Title: AGXT2 Alanine--glyoxylate aminotransferase 2, mitochondrial in Homo sapiens

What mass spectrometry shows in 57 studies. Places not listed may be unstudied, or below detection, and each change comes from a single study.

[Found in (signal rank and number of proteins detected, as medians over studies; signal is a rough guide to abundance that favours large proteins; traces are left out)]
kidney tubules	no. 200 of 5000 (1 study)
kidney cortex	no. 430 of 4600 (2 studies, 270 to 600)
kidney tubulointerstitium	no. 540 of 6800 (1 study)
kidney	no. 460 of 3000 (9 studies, middle half 420 to 600)
liver spheroids	no. 580 of 3700 (2 studies, 500 to 660)
hepatocytes	no. 580 of 3500 (7 studies, 370 to 960)
primary hepatocytes	no. 740 of 4900 (3 studies, 450 to 790)
liver	no. 830 of 4700 (19 studies, middle half 660 to 930)
tubulointerstitium	no. 570 of 1300 (1 study)
hepatocyte spheroids	no. 1100 of 3200 (3 studies, 640 to 1200)
metastatic pancreatic ductal adenocarcinoma tumor	no. 1900 of 7000 (1 study)
Huh7 cells (Homo sapiens with MERS coronavirus)	no. 3200 of 6900 (1 study)
Huh7 cells	no. 3500 of 7200 (2 studies, 3200 to 3800)
Huh7 cells (Homo sapiens with Severe acute respiratory syndrome coronavirus 2)	no. 3800 of 7600 (1 study)
Huh7 cells (Homo sapiens with SARS coronavirus)	no. 4100 of 6500 (1 study)
choroid plexus organoids	no. 4200 of 6300 (1 study)
liver metastasis	no. 4800 of 7000 (1 study)
293T cells (Homo sapiens with Severe acute respiratory syndrome coronavirus 2)	no. 5000 of 7600 (1 study)
293T cells	no. 5000 of 7600 (1 study)

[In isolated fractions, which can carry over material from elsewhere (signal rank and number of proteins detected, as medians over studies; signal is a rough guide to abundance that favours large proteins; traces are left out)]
kidney tubulointerstitium, extracellular matrix-enriched fraction	no. 230 of 1500 (1 study)
liver, low-speed pellet	no. 550 of 3600 (1 study)

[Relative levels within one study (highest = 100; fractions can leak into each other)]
hepatocytes 100, Kupffer cells 6

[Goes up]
induced hepatocytes vs iPSCs, both control — induced hepatocytes differentiated from human iPSCs in culture vs human induced pluripotent stem cells — quantified only in iHep control (n=5)
day 11 of differentiation vs day 0 iPSCs — human Ff-I01 iPSCs differentiated into hepatocyte-like cells in 2D culture — 2.5x (n=3)
day 13 of differentiation vs day 0 iPSCs — human Ff-I01 iPSCs differentiated into hepatocyte-like cells in 2D culture — 9x (n=3)
day 17 of differentiation vs day 0 iPSCs — human Ff-I01 iPSCs differentiated into hepatocyte-like cells in 2D culture — 24x (n=2)
day 21 of differentiation vs day 0 iPSCs — human Ff-I01 iPSCs differentiated into hepatocyte-like cells in 2D culture — 22x (n=3)
hepatocellular carcinoma vs intrahepatic cholangiocarcinoma on normal liver — fresh-frozen tumour tissue from patients with liver or bile duct cancers — 39x (n=6)

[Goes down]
chromophobe renal cell carcinoma tumour vs adjacent healthy kidney tissue — adjacent non-tumour kidney tissue from patients with chromophobe renal cell carcinoma — quantified only in healthy kidney (n=10)
hepatocellular carcinoma tumor vs adjacent non-tumor tissue — liver tissue from patients with hepatocellular carcinoma — 6x (n=124)
hepatocellular carcinoma tumor vs matched adjacent non-tumor tissue — liver tissue of hepatocellular carcinoma patients — 11x (n=8)
hepatocellular carcinoma tumor vs adjacent non-tumorous liver — immune cell-depleted cell pellets (tumor, hepatocyte and stromal cells) from liver tissue of patients with hepatocellular carcinoma — 3.6x (n=29)
severe alcohol-related hepatitis vs healthy liver — RIPA-soluble protein fraction of human liver tissue — 7.2x (n=11)
alcohol-related cirrhosis vs healthy liver — RIPA-soluble protein fraction of human liver tissue — 2.2x (n=11)
severe alcohol-related hepatitis vs alcohol-related cirrhosis — RIPA-soluble protein fraction of human liver tissue — 2.9x (n=12)
prostratin vs untreated — human U937 promonocytic cells — 1.4x (n=3)
DON vs untreated — human U937 promonocytic cells — 1.5x (n=3)
DON plus prostratin vs untreated — human U937 promonocytic cells — 1.8x (n=3)

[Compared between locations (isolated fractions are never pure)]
liver sinusoidal endothelial cells vs hepatocytes — Homo sapiens — quantified only in Hepatocytes (n=3)

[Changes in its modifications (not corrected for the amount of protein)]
K129 acetylation (Q9BYV1): catalytically inactive HDAC2 transgene vs wild type — human HAP1 cells — 3.2x higher (n=3)